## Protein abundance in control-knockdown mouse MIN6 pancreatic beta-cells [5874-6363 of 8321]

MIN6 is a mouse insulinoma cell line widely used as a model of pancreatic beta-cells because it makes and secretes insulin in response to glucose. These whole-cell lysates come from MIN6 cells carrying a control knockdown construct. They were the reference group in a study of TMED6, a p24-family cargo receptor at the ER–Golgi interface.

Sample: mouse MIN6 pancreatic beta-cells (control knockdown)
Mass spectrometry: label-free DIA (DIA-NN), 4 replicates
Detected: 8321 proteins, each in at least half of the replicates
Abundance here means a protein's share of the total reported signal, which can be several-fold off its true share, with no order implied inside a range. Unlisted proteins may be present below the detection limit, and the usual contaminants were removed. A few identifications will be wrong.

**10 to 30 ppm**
2410002F23Rik
2700097O09Rik
4933434E20Rik
Abitram
Abraxas2
Acad12
Actr1b
Acvr1
Adissp
Adra2a
Agpat4
Aida
Anapc16
Angel2
Ap4b1
Ap4e1
Apba3
Apex2
Aplp2
Appbp2
Arfrp1
Arhgef10l
Arhgef40
Arih2
Asphd1
Atg10
Atg101
Atg12
Atp11c
Atxn2
Babam1
Bag1
Baiap3
Banp
Bbs9
Bbx
BC004004
Birc5
Bloc1s3
Bmp2k
Borcs7
Brip1
Btbd9
Ca8
Cab39l
Calcoco1
Camk1
Camkk2
Casr
Ccdc149
Ccdc174
Ccdc97
Ccny
Ccs
Cd44
Cd82
Cdc20
Cdc45
Cdca8
Cdh4
Cdk7
Cdkn2a
Cdt1
Cdyl
Celsr2
Cenpk
Cenpu
Cep135
Cep162
Cep63
Cerk
Chrm3
Chst14
Ckap2
Cln5
Cln8
Cnot10
Cntn3
Coq10a
Coro1a
Cpne1
Crhr1
Crtc1
Crybb3
Csgalnact2
Ctbs
Ctdsp1
Cuta
Cutc
Dach1
Dap
Ddx10
Ddx11
Dennd2b
Dennd6a
Deptor
Dhrsx
Dhx37
Dipk1b
Dmac2
Dnaaf9
Dnajb2
Dnmbp
Dock4
Dolk
Dph1
Dph7
Dpp8
Dsn1
E2f8
Ecm1
Ect2
Edem1
Efnb1
Efr3a
Eif2ak2
Eif4enif1
Elmo3
Eno3
Entpd2
Epc2
Fam120b
Fam221a
Fam241b
Fam76a
Fastkd3
Fbxo21
Fchsd2
Fem1aa
Fhip2a
Flcn
Fmn2
Foxn2
Frs2
Fyttd1
Gap43
Gck
Gemin7
Gins1
Glcci1
Glyat
Gm20431
Gmeb1
Gpatch8
Gprasp1
Gprin3
Gps2
Grb14
Grwd1
Hdac11
Hddc2
Hdhd2
Heca
Heg1
Helq
Helz
Helz2
Hnf1a
Hnf4a
Hras
Hsd3b7
Iapp
Iba57
Icmt
Ifi35
Ift25
Ift56
Ift57
Il1rap
Inip
Ino80c
Ireb2
Irf2bpl
Irf6
Isg20
Isy1
Itgb3bp
Itpr2
Izumo4
Jade1
Jakmip1
Kank1
Katna1
Katnal1
Kbtbd4
Kcnd1
Kdm5c
Khdrbs2
Khnyn
Kiaa1328
Kif5a
Klhdc10
Kmt2a
Knstrn
Kri1
Lcor
Lifr
Lig3
Limd1
Limk2
Llgl1
Lpin1
Lpp
Lrrc17
Lyrm1
Manba
Map3k3
Map3k7
Map4k2
Map6
Marf1
Mars2
Marveld2
Maskbp3
Mavs
Mbd3
Mcm8
Mcoln1
Mcrs1
Med17
Med20
Med9
Melk
Metap1d
Mettl15
Mettl26
Mllt3
Mmaa
Mocs2
Moxd1
Mpp3
Mpp7
Mrps18c
Mtcl2
Mterf4
Mtrf1
Mtrr
Mtss1
Myo10
Naip2
Nat2
Nbr1
Nckipsd
Ncoa7
Nfya
Ngly1
Niban1
Nif3l1
Nin
Nit2
Nkrf
Nktr
Nkx2-2
Nle1
Nob1
Nsd1
Nsmce4a
Nsmf
Nt5dc1
Nubpl
Nxn
Onecut2
Orc4
Orc6
Osbp2
Osbpl9
Ostf1
Otud3
Otud5
Pak3
Pan2
Pank1
Paqr4
Parp12
Pars2
Pcnx3
Pcolce2
Pde8a
Pdzd11
Pes1
Pex7
Pfdn5
Pgghg
Pgm2l1
Pgs1
Phf10
Phf2
Phf20l1
Phkb
Pigh
Pigo
Pip4k2a
Pisd
Plekha1
Plekha8
Plxna3
Pnma8b
Pold4
Pole3
Polr3f
Pon3
Ppcs
Ppip5k1
Ppm1a
Ppm1f
Ppm1h
Ppp1r2
Ppp2r2d
Ppp2r5a
Ppp2r5b
Prkab2
Prmt8
Prodh
Psd3
Psmc3ip
Psmg4
Ptar1
Ptcd2
Ptgr2
Pygl
Q3U6N9 – UPF0488 protein C8orf33 homolog
Q8VE95 – UPF0598 protein C8orf82 homolog
Q922M7 – Ashwin
Qrich1
Qser1
Rab39a
Rabep2
Rabl2
Raf1
Rai1
Ralgapa1
Rbbp8
Rc3h2
Rcbtb1
Rfx3
Rgl2
Rgs7bp
Rhof
Rhox2g
Ric1
Rimoc1
Riok1
Ripor1
Rnf25
Rpl7l1
Rpp25
Rpp40
Rps6ka1
Rps6ka4
Rps6ka5
Rps6kb2
Rpusd3
Rras2
Sac3d1
Sass6
Scaf4
Scap
Scmh1
Sde2
Sec16b
Sema3g
Sesn3
Sfxn3
Sgf29
Sgk2
Sh3bp4
Sin3b
Slc1a2
Slc22a15
Slc25a26
Slc25a29
Slc25a46
Slc25a51
Slc27a1
Slc39a10
Slc44a2
Slc45a4
Smad2
Smarca2
Smg6
Smn1
Snap91
Snapin
Snip1
Snx13
Snx16
Sorl1
Spred2
Spry4
Srebf2
Srl
Ssh2
Stau2
Steep1
Stk16
Stk38l
Stk40
Supt20h
Synpo2
Szrd1
Tab1
Tacc3
Taf1c
Taf6l
Taf7
Tango2
Taok2
Tbc1d22b
Tbc1d24
Tbcel
Tbl1xr1
Tdrd7
Tecpr1
Tecpr2
Ten1
Tepsin
Tex10
Tgfbr1
Tgs1
Thada
Tiam1
Timm22
Tk2
Tle4
Tmcc2
Tmem175
Tmem215
Tmem223
Tmem9
Tmlhe
Tmppe
Tnrc6a
Tom1
Tprkb
Traf2
Trip13
Trub1
Tsc1
Tsc22d4
Tspyl2
Ttc14
Ttc19
Ttc21b
Ttc38
Ttc39b
Ttpal
Tut7
Txnrd3
U2af1l4
Ube2q2
Ube2r2
Ubn2
Ubtd1
Ulk3
Usp11
Usp22
Usp28
Usp32
Usp6nl
Utp25
Vps37b
Vsnl1
Vwa5a
Wdr13
Wdr19
Wdr59
Whr1
Wnt5a
Wwp2
Xab2
Xylb
Xylt1
Yju2
Yod1
Zbtb1
Zbtb40
Zbtb9
Zcchc2
Zcchc4
Zdbf2
Zfand1
Zfhx3
Zfp106
Zfp597
Zfp644
Znf148
Znf513
Znf592
Znf593
Zrsr2-ps1